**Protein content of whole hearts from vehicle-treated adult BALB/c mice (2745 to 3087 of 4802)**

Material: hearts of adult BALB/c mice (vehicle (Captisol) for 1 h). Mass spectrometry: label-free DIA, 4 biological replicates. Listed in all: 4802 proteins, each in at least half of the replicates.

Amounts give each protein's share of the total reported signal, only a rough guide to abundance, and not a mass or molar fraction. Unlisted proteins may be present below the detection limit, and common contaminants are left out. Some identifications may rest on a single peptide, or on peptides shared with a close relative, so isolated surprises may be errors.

Ubiquitin-protein ligase E3A (Ube3a): 11 ppm; Hormone-sensitive lipase (Lipe): 11 ppm; Acyl-coenzyme A thioesterase THEM4 (Them4): 11 ppm; Cytosolic 5'-nucleotidase 1A (Nt5c1a): 11 ppm; Synaptojanin-1 (Synj1): 11 ppm; Diacylglycerol kinase zeta (Dgkz): 11 ppm; Protein PRRC1 (Prrc1): 11 ppm; Endophilin-B1 (Sh3glb1): 11 ppm; Large ribosomal subunit protein eL42 (Rpl36a): 11 ppm; Nicotinate phosphoribosyltransferase (Naprt): 11 ppm; Eukaryotic translation initiation factor 3 subunit M (Eif3m): 11 ppm; Uncharacterized protein CXorf38 homolog (Q8C5K5): 11 ppm; Type-1 angiotensin II receptor-associated protein (Agtrap): 11 ppm; Ubiquitin-conjugating enzyme E2 B (Ube2b): 11 ppm; Serine/threonine-protein phosphatase 2A 56 kDa regulatory subunit gamma isoform (Ppp2r5c): 11 ppm; Succinate dehydrogenase assembly factor 2, mitochondrial (Sdhaf2): 11 ppm; Ubiquitin-like modifier-activating enzyme 5 (Uba5): 11 ppm; Palmitoyltransferase ZDHHC17 (Zdhhc17): 11 ppm; 5'-3' exonuclease PLD4 (Pld4): 11 ppm; Heterogeneous nuclear ribonucleoprotein U-like protein 1 (Hnrnpul1): 11 ppm; SH3 domain-binding glutamic acid-rich-like protein 3 (Sh3bgrl3): 11 ppm; Ral GTPase-activating protein subunit beta (Ralgapb): 11 ppm; MndaL (Mndal): 11 ppm; Phosphatidylglycerophosphatase and protein-tyrosine phosphatase 1 (Ptpmt1): 11 ppm; Nucleolar protein 6 (Nol6): 11 ppm; Large ribosomal subunit protein uL16m (Mrpl16): 11 ppm; Secernin-2 (Scrn2): 11 ppm; Conserved oligomeric Golgi complex subunit 4 (Cog4): 11 ppm; Signal peptidase complex subunit 3 (Spcs3): 11 ppm; Histamine N-methyltransferase (Hnmt): 11 ppm.
Eukaryotic translation initiation factor 4B (Eif4b): 11 ppm; Heat shock protein beta-3 (Hspb3): 11 ppm; Protein Hook homolog 3 (Hook3): 11 ppm; Homer protein homolog 1 (Homer1): 11 ppm; ATP-sensitive inward rectifier potassium channel 11 (Kcnj11): 11 ppm; Cytochrome P450 20A1 (Cyp20a1): 11 ppm; CMRF35-like molecule 9 (Cd300lg): 11 ppm; Collagen alpha-1(XIV) chain (Col14a1): 11 ppm; DnaJ homolog subfamily C member 8 (Dnajc8): 11 ppm; Protein C10 (Grcc10): 11 ppm; Transmembrane and coiled-coil domain protein 3 (Tmcc3): 11 ppm; 14-3-3 protein theta (Ywhaq): 11 ppm; Formin-like protein 2 (Fmnl2): 11 ppm; COMM domain-containing protein 2 (Commd2): 11 ppm; Pre-mRNA-splicing factor ISY1 homolog (Isy1): 11 ppm; Protein LSM14 homolog A (Lsm14a): 11 ppm; Membrane-associated progesterone receptor component 1 (Pgrmc1): 11 ppm; V-type proton ATPase subunit G 1 (Atp6v1g1): 11 ppm; Protein phosphatase 1 regulatory subunit 12C (Ppp1r12c): 11 ppm; Serine/threonine-protein kinase TNNI3K (Tnni3k): 11 ppm; Filamin-binding LIM protein 1 (Fblim1): 11 ppm; Ubiquilin-2 (Ubqln2): 11 ppm; ADAMTS-like 5 (Adamtsl5): 11 ppm; K3W4T3: 11 ppm; Probable ATP-dependent RNA helicase DDX28 (Ddx28): 11 ppm; Apolipoprotein B-100 (Apob): 11 ppm; Ribonucleoside-diphosphate reductase subunit M2 B (Rrm2b): 11 ppm; UPF0449 protein C19orf25 homolog (Q9D7E4): 11 ppm; Interferon-gamma-inducible GTPase Ifggd3 protein (Irgm1): 11 ppm; Solute carrier family 35 member B1 (Slc35b1): 11 ppm.
CD63 antigen (Cd63): 11 ppm; Retinol dehydrogenase 12 (Rdh12): 11 ppm; Dihydropyrimidinase-like 3 (Dpysl3): 11 ppm; Signal peptidase complex catalytic subunit SEC11A (Sec11a): 11 ppm; Ataxin 2-like (Atxn2l): 11 ppm; Leucine-rich single-pass membrane protein 2 (Lsmem2): 11 ppm; WD repeat domain phosphoinositide-interacting protein 1 (Wipi1): 11 ppm; SUMO-conjugating enzyme UBC9 (Ube2i): 11 ppm; MAGUK p55 subfamily member 2 (Mpp2): 11 ppm; Mitochondrial thiamine pyrophosphate carrier (Slc25a19): 11 ppm; UAP56-interacting factor (Fyttd1): 11 ppm; U1 small nuclear ribonucleoprotein 70 kDa (Snrnp70): 11 ppm; Dedicator of cytokinesis protein 7 (Dock7): 11 ppm; Peroxisomal trans-2-enoyl-CoA reductase (Pecr): 11 ppm; Protein IWS1 homolog (Iws1): 11 ppm; Serine/threonine/tyrosine-interacting-like protein 2 (Styxl2): 11 ppm; RNA-binding protein EWS (Ewsr1): 11 ppm; Proline-rich AKT1 substrate 1 (Akt1s1): 11 ppm; ATP-binding cassette sub-family D member 1 (Abcd1): 11 ppm; Diphosphoinositol polyphosphate phosphohydrolase 2 (Nudt4): 11 ppm; D-aspartate oxidase (Ddo): 11 ppm; STE20/SPS1-related proline-alanine-rich protein kinase (Stk39): 11 ppm; Interferon-induced transmembrane protein 3 (Ifitm3): 10 ppm; Protein bicaudal D homolog 2 (Bicd2): 10 ppm; E3 ubiquitin-protein ligase TRIM33 (Trim33): 10 ppm; Exportin-7 (Xpo7): 10 ppm; Regulator of chromosome condensation (Rcc1): 10 ppm; Nicotinamide/nicotinic acid mononucleotide adenylyltransferase 1 (Nmnat1): 10 ppm; Myeloid leukemia factor 1 (Mlf1): 10 ppm; Large ribosomal subunit protein mL48 (Mrpl48): 10 ppm.
NmrA-like family domain-containing protein 1 (Nmral1): 10 ppm; Translocation protein SEC62 (Sec62): 10 ppm; Mammalian ependymin-related protein 1 (Epdr1): 10 ppm; Protein phosphatase 1G (Ppm1g): 10 ppm; Fibrillin-2 (Fbn2): 10 ppm; Eukaryotic translation initiation factor 1A, X-chromosomal (Eif1ax): 10 ppm; Bridge-like lipid transfer protein family member 2 (Bltp2): 10 ppm; Activated RNA polymerase II transcriptional coactivator p15 (Sub1): 10 ppm; RNA-binding protein 20 (Rbm20): 10 ppm; Receptor-type tyrosine-protein phosphatase gamma (Ptprg): 10 ppm; RAF proto-oncogene serine/threonine-protein kinase (Raf1): 10 ppm; Glutathione S-transferase Mu 4 (Gstm4): 10 ppm; Probable proline--tRNA ligase, mitochondrial (Pars2): 10 ppm; Proteasome subunit beta type-9 (Psmb9): 10 ppm; Acyl-coenzyme A thioesterase 8 (Acot8): 10 ppm; Zinc finger protein 22 (Znf22): 10 ppm; Protein sel-1 homolog 1 (Sel1l): 10 ppm; Pyridoxal kinase (Pdxk): 10 ppm; Integrin alpha-5 (Itga5): 10 ppm; Cathepsin Z (Ctsz): 10 ppm; Protein transport protein Sec61 subunit alpha isoform 1 (Sec61a1): 10 ppm; Diphthine methyl ester synthase (Dph5): 10 ppm; Ribose-phosphate pyrophosphokinase 1 (Prps1): 10 ppm; GDP-L-fucose synthase (Gfus): 10 ppm; Hematopoietic progenitor cell antigen CD34 (Cd34): 10 ppm; Double-stranded RNA-binding protein Staufen homolog 1 (Stau1): 10 ppm; Phosphatidylserine decarboxylase proenzyme, mitochondrial (Pisd): 10 ppm; Exocyst complex component 3 (Exoc3): 10 ppm; Protein LSM12 (Lsm12): 10 ppm; Epsin-1 (Epn1): 10 ppm.
Adenylate cyclase type 5 (Adcy5): 10 ppm; Cytosolic iron-sulfur assembly component 3 (Ciao3): 10 ppm; Voltage-gated potassium channel KCNC2 (Kcnc2): 10 ppm; Constitutive coactivator of PPAR-gamma-like protein 1 (FAM120A): 10 ppm; Inactive tyrosine-protein kinase PEAK1 (Peak1): 10 ppm; Sorting nexin-33 (Snx33): 10 ppm; Sphingosine-1-phosphate lyase 1 (Sgpl1): 10 ppm; KH domain-containing, RNA-binding, signal transduction-associated protein 1 (Khdrbs1): 10 ppm; Deoxynucleotidyltransferase terminal-interacting protein 1 (Dnttip1): 10 ppm; GTP-binding protein 4 (Gtpbp4): 10 ppm; Synaptopodin-2 (Synpo2): 10 ppm; Delta(14)-sterol reductase LBR (Lbr): 10 ppm; Casein kinase I isoform gamma-3 (Csnk1g3): 10 ppm; Formin-like protein 1 (Fmnl1): 10 ppm; Dual specificity phosphatase 28 (Dusp28): 10 ppm; Focal adhesion kinase 1 (Ptk2): 10 ppm; COMM domain-containing protein 9 (Commd9): 10 ppm; Hepatoma-derived growth factor-related protein 3 (Hdgfl3): 9.9 ppm; Nucleolar protein 11 (Nol11): 9.9 ppm; Guanylate-binding protein 5 (Gbp5): 9.9 ppm; CCHC-type zinc finger nucleic acid binding protein (Cnbp): 9.9 ppm; Protein C19orf12 homolog (Q8WUR0): 9.9 ppm; Protein FAM234A (Fam234a): 9.9 ppm; Protein HGH1 homolog (Hgh1): 9.9 ppm; Protein flightless-1 homolog (Flii): 9.9 ppm; DnaJ homolog subfamily C member 5 (Dnajc5): 9.9 ppm; 1-acyl-sn-glycerol-3-phosphate acyltransferase epsilon (Agpat5): 9.9 ppm; SUMO-activating enzyme subunit 2 (Uba2): 9.9 ppm; Anion exchange protein (Slc4a3): 9.9 ppm; Solute carrier family 25 member 34 (Slc25a34): 9.9 ppm.
Apolipoprotein D (Apod): 9.9 ppm; Cathepsin S (Ctss): 9.9 ppm; ATP-dependent RNA helicase DDX3Y (Ddx3y): 9.8 ppm; Hamartin (Tsc1): 9.8 ppm; Fructose-bisphosphate aldolase (Aldoart1): 9.8 ppm; Small ribosomal subunit protein uS17m (Mrps17): 9.8 ppm; FAD-linked sulfhydryl oxidase ALR (Gfer): 9.8 ppm; Mitochondrial import inner membrane translocase subunit Tim29 (Timm29): 9.8 ppm; Lysophosphatidylglycerol acyltransferase 1 (Lpgat1): 9.7 ppm; Serrate RNA effector molecule homolog (Srrt): 9.7 ppm; Proprotein convertase subtilisin/kexin type 6 (Pcsk6): 9.7 ppm; Gamma-soluble NSF attachment protein (Napg): 9.7 ppm; Schlafen family member 5 (Slfn5): 9.7 ppm; Vinexin (Sorbs3): 9.7 ppm; DCN1-like protein 2 (Dcun1d2): 9.7 ppm; Nucleoporin SEH1 (Seh1l): 9.7 ppm; Cilia- and flagella-associated protein 418 (Cfap418): 9.7 ppm; Large ribosomal subunit protein mL43 (Mrpl43): 9.7 ppm; Lipoyl amidotransferase LIPT1, mitochondrial (Lipt1): 9.7 ppm; Threonine synthase-like 1 (Thnsl1): 9.7 ppm; D-ribitol-5-phosphate cytidylyltransferase (Crppa): 9.7 ppm; Protein lifeguard 3 (Tmbim1): 9.6 ppm; Ubiquitin carboxyl-terminal hydrolase 4 (Usp4): 9.6 ppm; ADP-ribosylation factor GTPase-activating protein 2 (Arfgap2): 9.6 ppm; FAS-associated death domain protein (Fadd): 9.6 ppm; Mechanosensitive cation channel TMEM63A (Tmem63a): 9.6 ppm; Predicted pseudogene 5478 (Gm5478): 9.6 ppm; Mitochondrial 10-formyltetrahydrofolate dehydrogenase (Aldh1l2): 9.6 ppm; DnaJ homolog subfamily B member 2 (Dnajb2): 9.6 ppm; Splicing factor 1 (Sf1): 9.5 ppm.
Valine--tRNA ligase, mitochondrial (Vars2): 9.5 ppm; NAD-dependent protein deacetylase sirtuin-2 (Sirt2): 9.5 ppm; Dual specificity mitogen-activated protein kinase kinase 1 (Map2k1): 9.5 ppm; Putative protein-lysine deacylase ABHD14B (Abhd14b): 9.5 ppm; Apoptosis regulator BAX (Bax): 9.5 ppm; Signal transducer and transcription activator 6 (Stat6): 9.4 ppm; Cardiac-enriched FHL2-interacting protein (CEFIP): 9.4 ppm; Ankyrin repeat and SAM domain-containing protein 1A (Anks1a): 9.4 ppm; Phosphatidylinositol 4,5-bisphosphate 3-kinase catalytic subunit alpha isoform (Pik3ca): 9.4 ppm; Embigin (Emb): 9.4 ppm; E3 ubiquitin-protein ligase MARCHF5 (Marchf5): 9.4 ppm; Cysteine-rich and transmembrane domain-containing protein 1 (Cystm1): 9.4 ppm; Actin-related protein 2/3 complex subunit 1A (Arpc1a): 9.4 ppm; Muscleblind-like protein 1 (Mbnl1): 9.4 ppm; Cyclin-Y (Ccny): 9.4 ppm; Leucine-rich repeat-containing protein 57 (Lrrc57): 9.4 ppm; Glutathione S-transferase theta-2 (Gstt2): 9.4 ppm; Developmentally-regulated GTP-binding protein 2 (Drg2): 9.4 ppm; Myeloid-derived growth factor (Mydgf): 9.3 ppm; Ubiquitin-associated domain-containing protein 2 (Ubac2): 9.3 ppm; DNL-type zinc finger protein (Dnlz): 9.3 ppm; Triadin (Trdn): 9.3 ppm; Exocyst complex component 1 (Exoc1): 9.3 ppm; Myeloid differentiation primary response protein MyD88 (Myd88): 9.3 ppm; Thioredoxin reductase-like selenoprotein T (Selenot): 9.3 ppm; Complex III assembly factor LYRM7 (Lyrm7): 9.3 ppm; Prothymosin alpha (Ptma): 9.3 ppm; Protein RCC2 (Rcc2): 9.2 ppm; Golgin subfamily A member 3 (Golga3): 9.2 ppm; Histone-lysine N-methyltransferase SETD7 (Setd7): 9.2 ppm.
Phospholipid phosphatase 3 (Plpp3): 9.2 ppm; Serine/threonine-protein kinase SIK3 (Sik3): 9.2 ppm; Signal transducing adapter molecule 1 (Stam): 9.2 ppm; Serine/arginine repetitive matrix protein 2 (Srrm2): 9.2 ppm; TBC1 domain family member 4 (Tbc1d4): 9.2 ppm; Large ribosomal subunit protein bL20m (Mrpl20): 9.2 ppm; SH3 domain-containing kinase-binding protein 1 (Sh3kbp1): 9.2 ppm; Coiled-coil domain-containing protein 124 (Ccdc124): 9.2 ppm; Paired amphipathic helix protein Sin3a (Sin3a): 9.1 ppm; COX assembly mitochondrial protein 2 homolog (Cmc2): 9.1 ppm; Protein pelota homolog (Pelo): 9.1 ppm; Protein S100-A9 (S100a9): 9.1 ppm; BMP-2-inducible protein kinase (Bmp2k): 9.1 ppm; Microfibrillar-associated protein 5 (Mfap5): 9.1 ppm; Serine/threonine-protein phosphatase 6 regulatory subunit 3 (Ppp6r3): 9.1 ppm; LanC-like protein 2 (Lancl2): 9.1 ppm; Uncharacterized aarF domain-containing protein kinase 5 (Adck5): 9.1 ppm; Cytochrome c oxidase assembly factor 6 homolog (Coa6): 9.1 ppm; Small ribosomal subunit protein bS6m (Mrps6): 9.1 ppm; Histone deacetylase 2 (Hdac2): 9.1 ppm; Mannose-P-dolichol utilization defect 1 protein (Mpdu1): 9.1 ppm; DNA polymerase subunit gamma-2 (Polg2): 9.1 ppm; Glucose-6-phosphate 1-dehydrogenase X (G6pdx): 9.1 ppm; Serine/threonine-protein kinase TAO2 (Taok2): 9.1 ppm; Muscular LMNA-interacting protein (Mlip): 9.1 ppm; Myelin expression factor 2 (Myef2): 9.1 ppm; Mannose-binding protein C (Mbl2): 9 ppm; Elongator complex protein 2 (Elp2): 9 ppm; SCY1-like protein 2 (Scyl2): 9 ppm; Alpha-1-acid glycoprotein (Orm1): 9 ppm.
Testis-expressed protein 264 homolog (Tex264): 9 ppm; Motile sperm domain-containing protein 1 (Mospd1): 9 ppm; Acidic leucine-rich nuclear phosphoprotein 32 family member E (Anp32e): 9 ppm; E3 ubiquitin-protein ligase RNF114 (Rnf114): 9 ppm; MKIAA0657 protein (mKIAA0657): 9 ppm; Syntaxin-16 (Stx16): 9 ppm; Mitogen-activated protein kinase kinase kinase 5 (Map3k5): 9 ppm; Prefoldin subunit 6 (Pfdn6): 9 ppm; Prefoldin 4 (Pfdn4): 8.9 ppm; DNA-directed RNA polymerases I and III subunit RPAC1 (Polr1c): 8.9 ppm; Mitochondrial tRNA-specific 2-thiouridylase 1 (Trmu): 8.9 ppm; Tripartite motif-containing protein 16 (Trim16): 8.9 ppm; ATP-dependent RNA helicase DDX42 (Ddx42): 8.9 ppm; Cysteine and glycine-rich protein 1 (Csrp1): 8.9 ppm; Quinone oxidoreductase-like protein 2 (Cryzl2): 8.9 ppm; Serine/threonine-protein phosphatase 2A 56 kDa regulatory subunit epsilon isoform (Ppp2r5e): 8.9 ppm; Receptor-type tyrosine-protein phosphatase alpha (Ptpra): 8.9 ppm; Guanine nucleotide-binding protein G(I)/G(S)/G(O) subunit gamma-5 (Gng5): 8.9 ppm; Tectonin beta-propeller repeat-containing protein 1 (Tecpr1): 8.8 ppm; Huntingtin-interacting protein 1-related protein (Hip1r): 8.8 ppm; WD repeat-containing protein 37 (Wdr37): 8.8 ppm; Charged multivesicular body protein 7 (Chmp7): 8.8 ppm; Rho GTPase-activating protein 17 (Arhgap17): 8.8 ppm; HIG1 domain family member 2A (Higd2a): 8.8 ppm; HCLS1-associated protein X-1 (Hax1): 8.8 ppm; Ankyrin repeat and SOCS box protein 10 (Asb10): 8.8 ppm; Integrin beta-3 (Itgb3): 8.7 ppm; Nicastrin (Ncstn): 8.7 ppm; Solute carrier family 25 member 35 (Slc25a35): 8.7 ppm; EH domain-binding protein 1 (Ehbp1): 8.7 ppm.
Transmembrane protein 33 (Tmem33): 8.7 ppm; Gamma-glutamylcyclotransferase (Ggct): 8.7 ppm; PC4 and SFRS1-interacting protein (Psip1): 8.6 ppm; Large ribosomal subunit protein bL35m (Mrpl35): 8.6 ppm; Serine/threonine-protein phosphatase 6 catalytic subunit (Ppp6c): 8.6 ppm; Splicing factor 45 (Rbm17): 8.6 ppm; Very-long-chain (3R)-3-hydroxyacyl-CoA dehydratase 3 (Hacd3): 8.6 ppm; Golgi to ER traffic protein 4 homolog (Get4): 8.6 ppm; Vesicle-associated membrane protein 5 (Vamp5): 8.6 ppm; Galectin-related protein (Lgalsl): 8.6 ppm; Polypyrimidine tract-binding protein 2 (Ptbp2): 8.5 ppm; Diphthine--ammonia ligase (Dph6): 8.5 ppm; Ester hydrolase C11orf54 homolog (Q91V76): 8.5 ppm; Exportin-T (Xpot): 8.5 ppm; Tropomodulin-4 (Tmod4): 8.5 ppm; Protein-L-histidine N-pros-methyltransferase (Mettl9): 8.5 ppm; Enolase-phosphatase E1 (Enoph1): 8.5 ppm; MOB kinase activator 2 (Mob2): 8.5 ppm; Sideroflexin-1 (Sfxn1): 8.5 ppm; Collagen alpha-1(XVIII) chain (Col18a1): 8.5 ppm; Serine/threonine-protein kinase N2 (Pkn2): 8.5 ppm; Nuclear factor of activated T cells, cytoplasmic, calcineurin dependent 1 (Nfatc1): 8.5 ppm; Nondiscriminating glutamyl-tRNA synthetase EARS2, mitochondrial (Ears2): 8.4 ppm; Diacylglycerol O-acyltransferase 1 (Dgat1): 8.4 ppm; Adenine phosphoribosyltransferase (Aprt): 8.4 ppm; Protein diaphanous homolog 1 (Diaph1): 8.4 ppm; Tetratricopeptide repeat protein 17 (Ttc17): 8.4 ppm; Nischarin (Nisch): 8.4 ppm; Probable D-lactate dehydrogenase, mitochondrial (Ldhd): 8.4 ppm; Vacuolar protein sorting-associated protein VTA1 homolog (Vta1): 8.3 ppm.
Glycogen synthase kinase-3 alpha (Gsk3a): 8.3 ppm; La-related protein 4 (Larp4): 8.3 ppm; 2-aminoethanethiol dioxygenase (Ado): 8.3 ppm; Splicing factor 3A subunit 1 (Sf3a1): 8.3 ppm; Histone-binding protein RBBP7 (Rbbp7): 8.3 ppm; Cold-inducible RNA-binding protein (Cirbp): 8.3 ppm; Carboxypeptidase D (Cpd): 8.3 ppm; Rho GTPase-activating protein 26 (Arhgap26): 8.3 ppm; Collagen alpha-3(IV) chain (Col4a3): 8.3 ppm; Nuclear receptor-interacting protein 2 (Nrip2): 8.3 ppm; Protein adenylyltransferase SelO, mitochondrial (Selenoo): 8.3 ppm; Endothelial differentiation-related factor 1 (Edf1): 8.3 ppm; Methylosome protein WDR77 (Wdr77): 8.3 ppm; Ubiquitin-like-conjugating enzyme ATG3 (Atg3): 8.3 ppm; Uncharacterized protein C6orf47 homolog (D17h6s53e): 8.3 ppm; Splicing regulator ARVCF (Arvcf): 8.3 ppm; Ferredoxin-2, mitochondrial (Fdx2): 8.3 ppm; Ethanolaminephosphotransferase 1 (Selenoi): 8.3 ppm; Type II inositol 3,4-bisphosphate 4-phosphatase (Inpp4b): 8.2 ppm; Translocon-associated protein subunit alpha (Ssr1): 8.2 ppm; Trafficking protein particle complex subunit 5 (Trappc5): 8.2 ppm; Small muscular protein (Smpx): 8.2 ppm; Dual specificity mitogen-activated protein kinase kinase 3 (Map2k3): 8.2 ppm; N-alpha-acetyltransferase 50 (Naa50): 8.2 ppm; Mitogen-activated protein kinase 12 (Mapk12): 8.2 ppm; Phospholysine phosphohistidine inorganic pyrophosphate phosphatase (Lhpp): 8.2 ppm; UBX domain-containing protein 1 (Ubxn1): 8.2 ppm; Translocon-associated protein subunit gamma (Ssr3): 8.2 ppm; Adaptor protein complex AP-1, sigma 1 (Ap1s1): 8.2 ppm; Glycerate kinase (Glyctk): 8.2 ppm.
Protein CREG1 (Creg1): 8.2 ppm; Reticulophagy regulator 1 (Retreg1): 8.2 ppm; eIF5-mimic protein 2 (Bzw1): 8.2 ppm; Dehydrogenase/reductase SDR family member 1 (Dhrs1): 8.2 ppm; Ribosome biogenesis protein WDR12 (Wdr12): 8.1 ppm; RAB3 GTPase activating protein subunit 2 (Rab3gap2): 8.1 ppm; Tafazzin family protein (Tafazzin): 8.1 ppm; Protein MON2 homolog (Mon2): 8.1 ppm; Protein phosphatase methylesterase 1 (Ppme1): 8.1 ppm; Abl interactor 1 (Abi1): 8.1 ppm; Ras-related protein Rap-2c (Rap2c): 8.1 ppm; Thymidylate kinase (Dtymk): 8.1 ppm; Vesicle-associated membrane protein 2 (Vamp2): 8.1 ppm.